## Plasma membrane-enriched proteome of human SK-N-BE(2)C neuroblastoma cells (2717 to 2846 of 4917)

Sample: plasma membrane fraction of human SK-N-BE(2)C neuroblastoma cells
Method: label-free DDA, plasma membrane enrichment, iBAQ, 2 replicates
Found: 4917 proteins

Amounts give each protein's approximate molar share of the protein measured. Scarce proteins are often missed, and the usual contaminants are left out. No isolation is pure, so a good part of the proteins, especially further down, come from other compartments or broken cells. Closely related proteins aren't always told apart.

rank	gene	description	share (ppm)	detected_in
2717	RTN4R	Reticulon-4 receptor	12	2/2
2718	DENR	Density-regulated protein	12	2/2
2719	INPP5A	Inositol polyphosphate-5-phosphatase A	12	2/2
2720	ABI1	Abl interactor 1	12	2/2
2721	DNAJB9	DnaJ homolog subfamily B member 9	12	2/2
2722	PDE8A	High affinity cAMP-specific and IBMX-insensitive 3',5'-cyclic phosphodiesterase 8A	12	2/2
2723	SLC41A1	Solute carrier family 41 member 1	12	2/2
2724	VPS18	Vacuolar protein sorting-associated protein 18 homolog	12	2/2
2725	FKBP14	Peptidyl-prolyl cis-trans isomerase FKBP14	12	2/2
2726	GRAMD1A	Protein Aster-A	12	2/2
2727	MRPL21	Large ribosomal subunit protein bL21m	12	2/2
2728	DRP2	Dystrophin-related protein 2	12	1/2
2729	MRPL19	Large ribosomal subunit protein bL19m	12	2/2
2730	SLC25A51	Mitochondrial nicotinamide adenine dinucleotide transporter SLC25A51	12	2/2
2731	UXT	Protein UXT	12	2/2
2732	ATP1A2	Sodium/potassium-transporting ATPase subunit alpha-2	12	2/2
2733	ST3GAL4	CMP-N-acetylneuraminate-beta-galactosamide-alpha-2,3-sialyltransferase 4	12	2/2
2734	RRP15	RRP15-like protein	12	2/2
2735	PLPBP	Pyridoxal phosphate homeostasis protein	11	2/2
2736	PLIN3	Perilipin-3	11	2/2
2737	ZWILCH	Protein zwilch homolog	11	2/2
2738	MOSPD2	Motile sperm domain-containing protein 2	11	2/2
2739	NDRG1	Protein NDRG1	11	2/2
2740	MAK16	Protein MAK16 homolog	11	2/2
2741	GAPVD1	GTPase-activating protein and VPS9 domain-containing protein 1	11	2/2
2742	CTSL	Procathepsin L	11	2/2
2743	EBAG9	Receptor-binding cancer antigen expressed on SiSo cells	11	2/2
2744	CHPF2	Chondroitin sulfate glucuronyltransferase	11	2/2
2745	NUP133	Nuclear pore complex protein Nup133	11	2/2
2746	RBM4/RBM4B	RNA-binding protein 4	11	1/2
2747	RCL1	RNA 3'-terminal phosphate cyclase-like protein	11	2/2
2748	SF3B4	Splicing factor 3B subunit 4	11	2/2
2749	ADD2	Beta-adducin	11	2/2
2750	GPX4	Phospholipid hydroperoxide glutathione peroxidase GPX4	11	2/2
2751	NCS1	Neuronal calcium sensor 1	11	1/2
2752	DYNC1LI2	Cytoplasmic dynein 1 light intermediate chain 2	11	2/2
2753	SRSF11	Serine/arginine-rich splicing factor 11	11	1/2
2754	CSNK1G1	Casein kinase I isoform gamma-1	11	2/2
2755	HUWE1	E3 ubiquitin-protein ligase HUWE1	11	2/2
2756	NOP53	Ribosome biogenesis protein NOP53	11	2/2
2757	PLCB3	1-phosphatidylinositol 4,5-bisphosphate phosphodiesterase beta-3	11	2/2
2758	APLP1	Amyloid beta precursor like protein 1	11	2/2
2759	NUP58	Nucleoporin p58/p45	11	2/2
2760	RAB31	Ras-related protein Rab-31	11	2/2
2761	DHFR	Dihydrofolate reductase	11	2/2
2762	RPL26	Large ribosomal subunit protein uL24	11	1/2
2763	WDR20	WD repeat-containing protein 20	11	2/2
2764	ATXN7L3B	Ataxin-7-like protein 3B	11	2/2
2765	RNF126	E3 ubiquitin-protein ligase RNF126	11	1/2
2766	FAM163B	Protein FAM163B	11	2/2
2767	MLLT11	Protein AF1q	11	1/2
2768	NSG1	Neuronal vesicle trafficking-associated protein 1	11	1/2
2769	EXOSC7	Exosome complex component RRP42	11	2/2
2770	GPC2	Glypican-2	11	2/2
2771	VPS28	Vacuolar protein sorting-associated protein 28 homolog	11	2/2
2772	NAA25	N-alpha-acetyltransferase 25, NatB auxiliary subunit	11	2/2
2773	STK16	Serine/threonine-protein kinase 16	11	2/2
2774	XRN2	5'-3' exoribonuclease 2	11	2/2
2775	IPO11	Importin-11	11	2/2
2776	SGCE	Epsilon-sarcoglycan	11	2/2
2777	UNC5A	Netrin receptor UNC5A	11	2/2
2778	CUL1	Cullin-1	11	2/2
2779	ZDHHC20	Palmitoyltransferase ZDHHC20	11	2/2
2780	MFSD8	Major facilitator superfamily domain-containing protein 8	11	2/2
2781	CNOT2	CCR4-NOT transcription complex subunit 2	11	2/2
2782	BYSL	Bystin	11	2/2
2783	PTGER2	Prostaglandin E2 receptor EP2 subtype	11	1/2
2784	HSP90AB4P	Putative heat shock protein HSP 90-beta 4	11	2/2
2785	TRIP12	E3 ubiquitin-protein ligase TRIP12	11	2/2
2786	MAP7	Ensconsin	11	2/2
2787	PRMT5	Protein arginine N-methyltransferase 5	11	2/2
2788	AP3M1	AP-3 complex subunit mu-1	11	2/2
2789	GRHPR	Glyoxylate reductase/hydroxypyruvate reductase	11	2/2
2790	ZNRD2	Protein ZNRD2	11	2/2
2791	CHPF	Chondroitin sulfate synthase 2	11	2/2
2792	XPOT	Exportin-T	11	2/2
2793	STAT3	Signal transducer and activator of transcription 3	11	2/2
2794	NOL11	Nucleolar protein 11	11	2/2
2795	ABCB9	ABC-type oligopeptide transporter ABCB9	11	2/2
2796	FHL1	Four and a half LIM domains protein 1	11	2/2
2797	SLC25A19	Mitochondrial thiamine pyrophosphate carrier	11	2/2
2798	LZTS2	Leucine zipper putative tumor suppressor 2	11	1/2
2799	NOC4L	Nucleolar complex protein 4 homolog	11	2/2
2800	RINT1	RAD50-interacting protein 1	11	2/2
2801	G3BP2	Ras GTPase-activating protein-binding protein 2	11	2/2
2802	TSNAX	Translin-associated protein X	11	2/2
2803	RAB11FIP1	Rab11 family-interacting protein 1	11	2/2
2804	PDLIM4	PDZ and LIM domain protein 4	11	2/2
2805	RIMOC1	RAB7A-interacting MON1-CCZ1 complex subunit 1	11	2/2
2806	ABAT	4-aminobutyrate aminotransferase, mitochondrial	11	2/2
2807	PDCD4	Programmed cell death protein 4	11	2/2
2808	TRAPPC6B	Trafficking protein particle complex subunit 6B	11	2/2
2809	PLXNA4	Plexin-A4	11	2/2
2810	DIP2B	Disco-interacting protein 2 homolog B	11	2/2
2811	SYAP1	Synapse-associated protein 1	11	1/2
2812	IMPA2	Inositol monophosphatase 2	11	1/2
2813	NDRG2	Protein NDRG2	11	2/2
2814	NOC3L	Nucleolar complex protein 3 homolog	11	2/2
2815	LAPTM4A	Lysosomal-associated transmembrane protein 4A	11	2/2
2816	EXOSC8	Exosome complex component RRP43	11	2/2
2817	RBM14	RNA-binding protein 14	11	2/2
2818	GPR107	Protein GPR107	11	2/2
2819	PLTP	Phospholipid transfer protein	11	2/2
2820	FAM171B	Protein FAM171B	11	2/2
2821	FCGRT	IgG receptor FcRn large subunit p51	11	2/2
2822	PEX19	Peroxisomal biogenesis factor 19	11	2/2
2823	APOBEC3C	DNA dC->dU-editing enzyme APOBEC-3C	11	2/2
2824	C1orf21	Uncharacterized protein C1orf21	11	2/2
2825	LIN7B	Protein lin-7 homolog B	10	2/2
2826	DNAJC9	DnaJ homolog subfamily C member 9	10	1/2
2827	TLN2	Talin-2	10	2/2
2828	NAA10	N-alpha-acetyltransferase 10	10	2/2
2829	PCK2	Phosphoenolpyruvate carboxykinase [GTP], mitochondrial	10	2/2
2830	OCC1	Overexpressed in colon carcinoma 1 protein	10	1/2
2831	CPVL	Probable serine carboxypeptidase CPVL	10	2/2
2832	RDH13	Retinol dehydrogenase 13	10	2/2
2833	SLC16A10	Monocarboxylate transporter 10	10	1/2
2834	GSN	Gelsolin	10	1/2
2835	SCO2	Protein SCO2 homolog, mitochondrial	10	1/2
2836	TMEM209	Transmembrane protein 209	10	2/2
2837	SLC35A2	UDP-galactose translocator	10	1/2
2838	GSK3A	Glycogen synthase kinase-3 alpha	10	2/2
2839	ANKH	Mineralization regulator ANKH	10	2/2
2840	RNF130	E3 ubiquitin-protein ligase RNF130	10	2/2
2841	HNRNPAB	Heterogeneous nuclear ribonucleoprotein A/B	10	2/2
2842	TMEM245	Transmembrane protein 245	10	2/2
2843	NHLRC3	NHL repeat-containing protein 3	10	2/2
2844	PTPMT1	Phosphatidylglycerophosphatase and protein-tyrosine phosphatase 1	10	2/2
2845	BMPR1A	Bone morphogenetic protein receptor type-1A	10	2/2
2846	NUBP2	Cytosolic Fe-S cluster assembly factor NUBP2	10	2/2